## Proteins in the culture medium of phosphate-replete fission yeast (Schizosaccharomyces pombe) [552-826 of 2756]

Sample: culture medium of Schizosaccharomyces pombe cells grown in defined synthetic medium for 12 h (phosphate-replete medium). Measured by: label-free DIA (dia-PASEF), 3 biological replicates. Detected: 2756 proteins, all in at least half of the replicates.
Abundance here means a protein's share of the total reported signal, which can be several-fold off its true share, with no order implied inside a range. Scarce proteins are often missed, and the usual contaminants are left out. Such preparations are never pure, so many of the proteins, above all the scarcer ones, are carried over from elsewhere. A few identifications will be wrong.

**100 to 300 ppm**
- aat1 Amino acid transporter 1 [Q9P5N2]  usual location: Golgi and cell membrane
- ade2 Adenylosuccinate synthetase [Q02787]  usual location: cytoplasm
- ade3 Phosphoribosylformylglycinamidine synthase [O14228]  usual location: cytoplasm
- alp31 Tubulin-specific chaperone A [Q9Y703]  usual location: cytoplasm and cytoskeleton
- ams1 Alpha-mannosidase [Q9UT61]  usual location: cytoplasm and vacuole
- amt1 Ammonium transporter 1 [Q9C0V1]  usual location: membrane
- anc1 ADP,ATP carrier protein [Q09188]  usual location: mitochondrion
- apl2 AP-1 complex subunit beta-1 [O43079]  usual location: cell membrane and membrane
- asn1 Probable asparagine synthetase [glutamine-hydrolyzing] [P78753]  usual location: cytoplasm and nucleus
- bet1 Protein transport protein bet1 [O13932]  usual location: Golgi and endoplasmic reticulum
- bgs4 1,3-beta-glucan synthase component bgs4 [O74475]  usual location: cell membrane and cell septum
- bqt4 Bouquet formation protein 4 [O60158]  usual location: cytoplasm and nucleus
- brr2 Pre-mRNA-splicing factor brr2 [Q9UT24]  usual location: cytoplasm and nucleus
- brx1 Ribosome biogenesis protein brx1 [Q9HGL6]  usual location: nucleus and nucleolus
- byr3 Cellular nucleic acid-binding protein homolog [P36627]  usual location: nucleus
- cct8 Probable T-complex protein 1 subunit theta [P78921]  usual location: cytoplasm
- chr3 Chitin synthase regulatory factor 3 [Q09897]
- cmb1 Cytosine-containing mismatch-binding protein 1 [Q10241]  usual location: nucleus
- coy1 Protein CASP [O59795]  usual location: Golgi
- crn1 Coronin-like protein crn1 [O13923]
- csh3 Protein csh3 [O43125]
- cyk3 cytokinesis protein 3 [O14302]  usual location: cell tip
- dad1 DASH complex subunit dad1 [P87297]  usual location: nucleus and cytoplasm
- dak1 Dihydroxyacetone kinase 1 [O13902]
- dbp10 ATP-dependent RNA helicase dbp10 [Q09719]  usual location: nucleus and nucleolus
- dbp2 ATP-dependent RNA helicase dbp2 [P24782]  usual location: cytoplasm and nucleus
- dcp2 mRNA decapping complex subunit 2 [O13828]  usual location: cytoplasm and p-body
- dlc1 Dynein light chain Tctex-type [Q9UTS6]  usual location: cytoplasm and cytoskeleton
- dnm1 Dynamin-related protein dnm1 [Q09748]  usual location: cytoplasm and mitochondrion
- drs1 ATP-dependent RNA helicase drs1 [Q09903]  usual location: nucleus and nucleolus
- ecm29 Proteasome component ecm29 [Q9P7H8]  usual location: cytoplasm and nucleus
- eif3f Eukaryotic translation initiation factor 3 subunit F [O43060]  usual location: cytoplasm
- end3 Actin cytoskeleton-regulatory complex protein end3 [Q9USZ7]  usual location: cell membrane and endosome membrane
- eno102 Enolase 1-2 [Q8NKC2]  usual location: cytoplasm
- Ess1 UPF0587 protein C2D10.03c [O74797]
- fas2 Fatty acid synthase subunit alpha [Q10289]
- fat1 Actin-interacting protein 3 homolog [O13735]  usual location: cytoplasm and cytoskeleton
- fes1 Hsp70 nucleotide exchange factor fes1 [O43030]  usual location: cytoplasm and nucleus
- gos1 Protein transport protein gos1 [Q09835]  usual location: Golgi
- grx2 Glutaredoxin-2 [Q9UTI2]
- gsk3 Protein kinase gsk3 [Q10452]  usual location: cytoplasm and nucleus
- hba1 Brefeldin A resistance protein [Q09146]  usual location: nucleus
- hht1 Histone H3.1/H3.2 [P09988]  usual location: nucleus and chromosome
- his2 Histidinol dehydrogenase [Q9P777]
- hmg1 3-hydroxy-3-methylglutaryl-coenzyme A reductase [Q10283]  usual location: endoplasmic reticulum and nucleus
- hob1 Protein hob1 [O74352]
- hsp3106 Glutathione-independent glyoxalase DJ-1 [Q10356]  usual location: cytoplasm and nucleus
- idp1 Probable isocitrate dehydrogenase [NADP], mitochondrial [O14254]  usual location: mitochondrion
- ino80 Chromatin-remodeling ATPase INO80 [O14148]  usual location: nucleus
- lcf2 Long-chain-fatty-acid--CoA ligase 2 [Q9P7D7]  usual location: Golgi and vacuole
- let1 26S proteasome regulatory subunit 8 homolog [P41836]  usual location: cytoplasm and nucleus
- leu1 3-isopropylmalate dehydrogenase [P18869]  usual location: cytoplasm
- leu3 2-isopropylmalate synthase [O59736]
- lsm6 LSM complex subunit lsm6 [Q9UUI1]  usual location: cytoplasm and nucleus
- lys1 L-2-aminoadipate reductase [P40976]  usual location: cytoplasm
- lys2 Homoaconitase, mitochondrial [Q9UT74]  usual location: mitochondrion
- MDH1 Malate dehydrogenase, mitochondrial [Q9Y7R8]  usual location: mitochondrion
- mpg1 Mannose-1-phosphate guanyltransferase [O74484]  usual location: cytoplasm
- nab2 Nuclear polyadenylated RNA-binding protein nab2 [O13713]  usual location: nucleus
- nda2 Tubulin alpha-1 chain [P04688]  usual location: cytoplasm and cytoskeleton
- ned1 Nuclear elongation and deformation protein 1 [Q9UUJ6]
- nop12 Nucleolar protein 12 [O13741]  usual location: nucleus and nucleolus
- nop16 Nucleolar protein 16 [Q9Y7Z1]  usual location: nucleus and nucleolus
- nudc Nuclear movement protein nudc [O60166]  usual location: cytoplasm and cytoskeleton
- pcd1 Putative cytidine deaminase [Q09190]
- pdc2 Deadenylation-dependent mRNA-decapping factor pdc2 [O42958]  usual location: cytoplasm and nucleus
- pdp2 PWWP domain-containing protein2 [O94312]
- pgt1 Glutathione transporter 1 [O14031]  usual location: endoplasmic reticulum and cell membrane
- pi003 WW domain-containing protein C11B10.08 [O13598]  usual location: cytoplasm and nucleus
- pin1 Peptidyl-prolyl cis-trans isomerase pin1 [O74448]  usual location: nucleus
- pmi40 Mannose-6-phosphate isomerase [O43014]  usual location: cytoplasm and nucleus
- ppb1 Serine/threonine-protein phosphatase 2B catalytic subunit [Q12705]
- ppk29 Serine/threonine-protein kinase ppk29 [Q9USS2]  usual location: cytoplasm
- ppk38 Protein kinase domain-containing protein ppk38 [Q9UU85]
- ppt1 Serine/threonine-protein phosphatase T [O43049]  usual location: nucleus
- psi1 Protein psi1 [Q09912]
- qrs1 Probable glutamine--tRNA ligase [Q9Y7Y8]  usual location: cytoplasm
- rax2 Polarized growth protein rax2 [O14239]  usual location: cell membrane
- rga7 Probable Rho-GTPase-activating protein 7 [O94466]
- rnc1 RNA-binding protein rnc1 [O74919]  usual location: cytoplasm
- rpc53 DNA-directed RNA polymerase III subunit rpc4 [O74857]  usual location: cytoplasm and nucleus
- rpl1001 Large ribosomal subunit protein uL16A [Q09127]  usual location: cytoplasm
- rpl1701 Large ribosomal subunit protein uL22A [O14339]  usual location: cytoplasm
- rpl2802 Large ribosomal subunit protein uL15A [P36585]  usual location: cytoplasm
- rpl402 Large ribosomal subunit protein uL4A [P35679]  usual location: cytoplasm and nucleus
- rpl502/rpl501 Large ribosomal subunit protein uL18B [O74306]  usual location: cytoplasm and nucleus
- rpl702 Large ribosomal subunit protein uL30B [P25457]  usual location: cytoplasm and nucleus
- rps002 Small ribosomal subunit protein uS2B [Q9P546]  usual location: cytoplasm
- rps1901/rps1902 Small ribosomal subunit protein eS19A [P58234]  usual location: cytoplasm and nucleus
- rps20 Small ribosomal subunit protein uS10 [O74893]  usual location: cytoplasm
- rps2501/rps2502 Small ribosomal subunit protein eS25B [O74172]  usual location: cytoplasm
- rps2801/rps2802 Small ribosomal subunit protein eS28A [P0CT79]  usual location: cytoplasm
- rps7 Small ribosomal subunit protein eS7 [Q10101]  usual location: cytoplasm and nucleus
- rrp16 Ribosome biogenesis protein NOP53 [Q9UUI4]  usual location: nucleus and nucleolus
- rrp5 rRNA biogenesis protein rrp5 [O74835]  usual location: nucleus and nucleolus
- rsc1 Chromatin structure-remodeling complex subunit rsc1 [O74964]  usual location: nucleus
- rss1 Heterochromatin silencing protein rss1 [Q10214]  usual location: cytoplasm and nucleus
- rvb2 RuvB-like helicase 2 [O94692]  usual location: nucleus
- sar1 Small COPII coat GTPase sar1 [Q01475]  usual location: cytoplasmic vesicle and copii-coated vesicle membrane
- sec16 COPII coat assembly protein sec16 [O14029]  usual location: endoplasmic reticulum
- sec17 Probable vesicular-fusion protein sec17 homolog [Q9P4X4]  usual location: membrane
- sec22 Protein transport protein sec22 [Q9Y7L0]  usual location: membrane and endoplasmic reticulum
- sec27 Probable coatomer subunit beta' [O42937]  usual location: cytoplasm and Golgi
- smd2 Small nuclear ribonucleoprotein Sm D2 [O14036]  usual location: nucleus and cytoplasm
- snd1 Staphylococcal nuclease domain-containing protein 1 [Q9Y7U7]  usual location: cytoplasm and cytosol
- snf7 Vacuolar-sorting protein snf7 [Q9P7F7]  usual location: cytoplasm and endosome membrane
- SPAC1527.03 Uncharacterized HTH La-type RNA-binding protein C1527.03 [Q9P6K0]  usual location: cytoplasm
- SPAC1565.05 Uncharacterized protein C1565.05 [Q9P3A9]  usual location: cytoplasm
- SPAC17G8.06c Dihydroxy-acid dehydratase, mitochondrial [Q10318]  usual location: mitochondrion
- SPAC1805.02c Probable electron transfer flavoprotein subunit beta [Q9UTH2]  usual location: mitochondrion
- SPAC19G12.09 NAD/NADP-dependent indole-3-acetaldehyde reductase [O13848]  usual location: cytoplasm and nucleus
- SPAC1F3.05 Probable ADP-ribosylation factor-binding protein C1F3.05 [Q10410]  usual location: Golgi
- SPAC22F8.05 Putative alpha,alpha-trehalose-phosphate synthase [UDP-forming] 100 kDa subunit [Q9UUI7]
- SPAC22G7.10 Pre-mRNA polyadenylation factor fip1 [Q09801]  usual location: nucleus
- SPAC22H10.02 Uncharacterized protein C22H10.02 [Q10296]  usual location: cytoplasm and nucleus
- SPAC23D3.17 Uncharacterized protein C23D3.17 [C6Y4A9]
- SPAC24B11.07c Uncharacterized protein C24B11.07c [Q09894]
- SPAC26H5.09c Uncharacterized oxidoreductase C26H5.09c [O13991]
- SPAC27E2.03c Obg-like ATPase 1 [O13998]  usual location: cytoplasm and nucleus
- SPAC29B12.08 Uncharacterized protein C29B12.08 [O14030]  usual location: cytoplasm
- SPAC4C5.01 Uncharacterized protein C4C5.01 [O14165]
- SPAC4G9.12 Probable gluconokinase [Q10242]
- SPAC4H3.07c Putative thiosulfate sulfurtransferase, mitochondrial [Q10215]  usual location: mitochondrion
- SPAC5H10.05c Uncharacterized protein C5H10.05c [Q09677]
- SPAC683.02c Uncharacterized protein C683.02c [Q9HFF2]
- SPAC688.07c Uncharacterized protein C688.07c [Q9P6L9]  usual location: cytoplasm
- SPAC6G10.04c Probable proteasome subunit alpha type-6 [O14250]  usual location: cytoplasm and nucleus
- SPAC8F11.04 Putative ribosome biogenesis protein C8F11.04 [Q9UT32]  usual location: nucleus and nucleolus
- SPAC9G1.05 Uncharacterized WD repeat-containing protein C9G1.05 [O14301]
- SPAP32A8.03c Uncharacterized RING finger protein P32A8.03c [Q9C1X4]
- SPAPYUK71.03c Uncharacterized protein PYUK71.03c [Q9UT00]  usual location: endoplasmic reticulum
- SPBC13E7.07 Uncharacterized protein C13E7.07 [Q9P6R3]  usual location: cytoplasm and membrane
- SPBC1604.12 Uncharacterized protein C1604.12 [O94378]  usual location: cytoplasm
- SPBC19C7.04c Uncharacterized protein C19C7.04c [O60153]
- SPBC215.11c Uncharacterized oxidoreductase C215.11c [O94315]  usual location: cytoplasm and nucleus
- SPBC23E6.01c Uncharacterized RNA-binding protein C23E6.01c [O60176]
- SPBC24C6.09c Probable phosphoketolase [O74770]
- SPBC26H8.16 Succinate dehydrogenase assembly factor 4, mitochondrial [C6Y4C4]  usual location: mitochondrion
- SPBC29A10.12 Coiled-coil domain-containing protein 124 homolog [O94389]  usual location: cytoplasm and nucleus
- SPBC29A3.06 Probable U3 small nucleolar RNA-associated protein 18 [P78750]  usual location: nucleus and nucleolus
- SPBC2A9.09 Phosducin-like protein C2A9.09 [Q9Y7L1]
- SPBC365.04c Uncharacterized RNA-binding protein C365.04c [Q9Y7Y3]  usual location: nucleus and nucleolus
- SPBC577.10 Probable proteasome subunit beta type-7 [Q9USQ9]  usual location: cytoplasm and nucleus
- SPBC646.07c Putative enoyl reductase C646.07c [O94511]  usual location: endoplasmic reticulum
- SPBC646.16 Probable proteasome subunit alpha type-1 [O94517]  usual location: cytoplasm and nucleus
- SPBC713.03 Putative D-lactate dehydrogenase C713.03, mitochondrial [Q9C1X2]  usual location: mitochondrion
- SPBP16F5.05c Ankyrin repeat-containing protein P16F5.05c [Q9HFE7]  usual location: cytoplasm and nucleus
- SPBP8B7.26 Uncharacterized protein P8B7.26 [O94274]  usual location: cytoplasm
- SPCC1322.09 Maintenance of telomere capping protein 1 [O94548]  usual location: cytoplasm
- SPCC1620.06c Ribose-phosphate pyrophosphokinase 2 [O94413]  usual location: cytoplasm
- SPCC1795.05c Uridylate kinase [O59771]  usual location: cytoplasm and nucleus
- SPCC364.06 Putative nucleosome assembly protein C364.06 [O59797]  usual location: nucleus
- SPCC4G3.13c CUE domain-containing protein 4, mitochondrial [P87238]  usual location: mitochondrion
- SPCC550.15c Cytoplasmic 60S subunit biogenesis factor SPCC550.15c [O59811]  usual location: cytoplasm
- SPCC622.14 Uncharacterized protein C622.14 [O94601]  usual location: cytoplasm
- SPCC663.09c Uncharacterized oxidoreductase C663.09c [Q7Z9I2]  usual location: cytoplasm and nucleus
- SPCC825.01 Uncharacterized ABC transporter ATP-binding protein C825.01 [Q9USH9]  usual location: cytoplasm
- SPCC970.06 Surfeit locus protein 4 homolog [O74559]  usual location: endoplasmic reticulum
- spo12 Mitosis-specific protein spo12 [Q10189]
- ssd1 Succinate-semialdehyde dehydrogenase [NADP(+)] 1 [Q9US47]  usual location: cytoplasm
- sts5 Protein sts5 [O74454]  usual location: cytoplasm
- sum2 Protein sum2 [Q9HGL3]
- tbp1 26S proteasome regulatory subunit 6A [O14126]  usual location: cytoplasm and nucleus
- tfs1 Transcription elongation factor S-II [P49373]  usual location: nucleus
- thi9 Thiamine transporter thi9 [Q9UT18]  usual location: endoplasmic reticulum and cell membrane
- tif5 Probable eukaryotic translation initiation factor 5 [Q09689]
- tlg2 t-SNARE affecting a late Golgi compartment protein 2 [Q9P6P1]  usual location: Golgi and endosome membrane
- tma20 Translation machinery-associated protein 20 [P87313]  usual location: cytoplasm
- tma22 Translation machinery-associated protein 22 [O42929]  usual location: cytoplasm
- tom70 Probable mitochondrial import receptor subunit tom70 [O14217]  usual location: mitochondrion
- trp2 Tryptophan synthase [O13831]
- tsr2 Pre-rRNA-processing protein tsr2 [Q9UUA9]  usual location: cytoplasm and nucleus
- txl1 Thioredoxin-like protein 1 [Q9USR1]  usual location: cytoplasm and nucleus
- ubp6 Ubiquitin carboxyl-terminal hydrolase 6 [Q92353]  usual location: nucleus
- utp16 U3 small nucleolar RNA-associated protein 16 [O94259]  usual location: nucleus and nucleolus
- vma10 V-type proton ATPase subunit G [O74174]  usual location: vacuole
- vma4 V-type proton ATPase subunit E [O13687]  usual location: vacuole
- vtc4 Vacuolar transporter chaperone complex subunit 4 [P78810]  usual location: vacuole
- wsp1 Actin-binding protein wsp1 [O36027]  usual location: cytoplasm and cytoskeleton
- yakc Aldo-keto reductase yakc [NADP(+)] [Q09923]
- yip5 Protein YIP5 [Q9UTD3]  usual location: membrane
- zpr1 Zinc finger chaperone zpr1 [O13724]  usual location: cytoplasm and nucleus

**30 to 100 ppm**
- ade1 Bifunctional purine biosynthetic protein ADE1 [P20772]  usual location: cytoplasm and cytosol
- ags1 Cell wall alpha-1,3-glucan synthase ags1 [Q9USK8]
- apl4 AP-1 complex subunit gamma-1 [Q9UU81]  usual location: cytoplasmic vesicle and clathrin-coated vesicle membrane
- avt3 Vacuolar amino acid transporter 3 [Q10074]  usual location: endoplasmic reticulum and vacuole
- bcp1 Peroxiredoxin bcp1 [O94561]  usual location: cytoplasm and nucleus
- cct2 Probable T-complex protein 1 subunit beta [Q10147]  usual location: cytoplasm
- cct6 T-complex protein 1 subunit zeta [O94515]  usual location: cytoplasm
- cdc27 DNA polymerase delta subunit 3 [P30261]  usual location: nucleus
- cki1 Casein kinase I homolog 1 [P40233]  usual location: cytoplasm
- csx2 Protein csx2 [Q9UUE2]
- duc1 DUF1769 family protein duc1 [O74504]  usual location: cell membrane
- elf1 mRNA export factor elf1 [O14134]  usual location: cytoplasm and nucleus
- etp1 Heme A synthase-mitochondrial ferredoxin fusion protein [Q10361]  usual location: mitochondrion
- fsv1 Syntaxin-like protein fsv1 [O14222]  usual location: Golgi and prevacuolar compartment membrane
- fyv4 Small ribosomal subunit protein mS41 [O74972]  usual location: mitochondrion
- gaf1 Transcription factor gaf1 [Q10280]  usual location: nucleus
- gar2 Protein gar2 [P41891]  usual location: nucleus and nucleolus
- gcs1 Glutamate--cysteine ligase [Q09768]
- gpd2 Glycerol-3-phosphate dehydrogenase [NAD(+)] 2 [Q09845]  usual location: cytoplasm
- hem12 Uroporphyrinogen decarboxylase [Q9USJ5]  usual location: nucleus and cytoplasm
- hhp1 Casein kinase I homolog hhp1 [P40235]  usual location: nucleus
- his4 Imidazole glycerol phosphate synthase hisHF [O94303]
- hsp16 Heat shock protein 16 [O14368]  usual location: cytoplasm and nucleus
- imp2 Septation protein imp2 [Q10199]  usual location: cytoplasm and cytoskeleton
- inh1 Putative ATPase inhibitor, mitochondrial [O74523]  usual location: mitochondrion
- int6 Eukaryotic translation initiation factor 3 subunit E [O94513]  usual location: cytoplasm
- inv1 Invertase [O59852]
- kap114 Importin subunit beta-5 [Q10297]  usual location: nucleus
- lia1 Deoxyhypusine hydroxylase [Q9P6K9]  usual location: cytoplasm and nucleus
- mia40 Mitochondrial intermembrane space import and assembly protein 40 [P87059]  usual location: mitochondrion
- mod5 Cell polarity protein mod5 [O59740]  usual location: cell membrane
- mvd1 Diphosphomevalonate decarboxylase [O13963]  usual location: cytoplasm and nucleus
- nas2 Probable 26S proteasome regulatory subunit p27 [O94393]  usual location: cytoplasm and nucleus
- noc3 Nucleolar complex-associated protein 3 [O94288]  usual location: nucleus and nucleolus
- ntp1 Cytosolic neutral trehalase [O42893]  usual location: cytoplasm
- nup189 Nucleoporin nup189 [Q9UTK4]  usual location: nucleus and nuclear pore complex
- pof10 F-box/WD repeat-containing protein pof10 [Q9P7W4]  usual location: cytoplasm
- pre10 Probable proteasome subunit alpha type-7 [O59770]  usual location: cytoplasm and nucleus
- pre8 Probable proteasome subunit alpha type-2 [O94579]  usual location: cytoplasm and nucleus
- pts1 Probable proteasome subunit beta type-5 [P30655]  usual location: cytoplasm and nucleus
- pup2 Probable proteasome subunit alpha type-5 [Q9UT97]  usual location: cytoplasm and nucleus
- pup3 Probable proteasome subunit beta type-3 [Q9Y7T8]  usual location: cytoplasm and nucleus
- rlp7 Large ribosomal subunit protein uL30A [P17937]  usual location: cytoplasm and nucleus
- rot1 Protein rot1 [O14103]  usual location: endoplasmic reticulum
- rpl3602/rpl3601 Large ribosomal subunit protein eL36B [O94658]  usual location: cytoplasm
- rpn501/rpn502 26S proteasome regulatory subunit rpn501 [P0CU17]  usual location: nucleus
- rps13 Small ribosomal subunit protein uS15 [P28189]  usual location: cytoplasm
- rps1401/rps1402 Small ribosomal subunit protein uS11A [P0CT56]  usual location: cytoplasm and nucleus
- rps402 Small ribosomal subunit protein eS4B [Q9USW5]  usual location: cytoplasm and nucleus
- rps601/rps602 Small ribosomal subunit protein eS6A [P05752]  usual location: cytoplasm
- skp1 Suppressor of kinetochore protein 1 [Q9Y709]  usual location: cytoplasm and nucleus
- SPAC105.03c Uncharacterized transcriptional regulatory protein C105.03c [Q9P7H9]  usual location: vacuole and nucleus
- SPAC11D3.01c UPF0654 protein C11D3.01c [Q10080]
- SPAC17A5.09c Uncharacterized protein C17A5.09c [O13771]
- SPAC17H9.12c Uncharacterized FAD-binding protein C17H9.12c [O13809]  usual location: mitochondrion
- SPAC227.05 Probable prefoldin subunit 4 [Q9UTD4]
- SPAC24H6.10c Putative phospho-2-dehydro-3-deoxyheptonate aldolase [Q09755]
- SPAC2E11.08 Putative dipeptidyl aminopeptidase C2E11.08 [O14073]  usual location: vacuole
- SPAC30D11.14c Uncharacterized protein C30D11.14c [Q09911]
- SPAC644.16 Uncharacterized RNA-binding protein C644.16 [Q9P6P7]  usual location: nucleus
- SPAC694.04c MYG1 protein C694.04c [Q9P7T6]
- SPAC6C3.02c Uncharacterized protein C6C3.02c [Q10307]
- SPAC8E11.05c Uncharacterized protein C8E11.05c [O42882]  usual location: cytoplasm and nucleus
- SPBC119.15 GPN-loop GTPase 1 [O42906]  usual location: cytoplasm
- SPBC16E9.02c CUE domain-containing protein 5 [O14319]  usual location: cytoplasm
- SPBC1703.07 Probable ATP-citrate synthase subunit 1 [Q9P7W3]  usual location: cytoplasm
- SPBC1711.16 Uncharacterized WD repeat-containing protein C17D11.16 [Q9P775]  usual location: cytoplasm and nucleus
- SPBC21B10.07 Probable glycosidase C21B10.07 [Q9USW3]  usual location: membrane
- SPBC29A3.16 Ribosome biogenesis regulatory protein homolog [O59678]  usual location: nucleus and nucleolus
- SPBC2F12.05c Oxysterol-binding protein homolog C2F12.05c [O14340]
- SPBC2G2.17c Probable secreted beta-glucosidase C2G2.17c [O43015]  usual location: secreted
- SPBC337.03 UPF0400 protein C337.03 [O74814]
- SPCC1393.09c RWD domain-containing protein C1393.09c [O94721]  usual location: cytoplasm and nucleus
- SPCC1450.03 Uncharacterized protein C1450.03 [Q9Y7N1]  usual location: cytoplasm and nucleus
- SPCC584.03c RanBD1 domain-containing protein C584.03c [O94589]  usual location: nucleus
- SPCC736.07c Uncharacterized protein C736.07c [O74953]  usual location: cytoplasm
- SPCPB16A4.05c Uncharacterized urease accessory protein ureG-like [Q96WV0]  usual location: cytoplasm and nucleus
- srp1 Pre-mRNA-splicing factor srp1 [Q10193]  usual location: nucleus
- ssr1 SWI/SNF and RSC complexes subunit ssr1 [O13788]  usual location: cytoplasm and nucleus
- str1 Siderophore iron transporter 1 [O74395]  usual location: membrane
- sua1 Sulfate adenylyltransferase [P78937]  usual location: cytoplasm
- sum1 Eukaryotic translation initiation factor 3 subunit I [P79083]  usual location: cytoplasm and nucleus
- tcd1 tRNA threonylcarbamoyladenosine dehydratase [O13861]  usual location: mitochondrion
- tfg2 Transcription initiation factor IIF subunit beta [O94424]  usual location: nucleus
- tif211 Eukaryotic translation initiation factor 2 subunit alpha [P56286]  usual location: cytoplasm and cytosol
- tim13 Mitochondrial import inner membrane translocase subunit tim13 [Q10481]  usual location: mitochondrion
- trm112 Multifunctional methyltransferase subunit trm112 [Q09723]  usual location: cytoplasm and nucleus
- twf1 Twinfilin [O94399]  usual location: cytoplasm and cytoskeleton
- ubc13 Ubiquitin-conjugating enzyme E2 13 [O13685]
- ura5 Orotate phosphoribosyltransferase [O94331]
- ure1 Urease [O00084]  usual location: cytoplasm and cytosol
- utp11 Probable U3 small nucleolar RNA-associated protein 11 [Q10106]  usual location: nucleus and nucleolus
- ypt7 Ypt/Rab-type GTPase ypt7 [O94655]  usual location: vacuole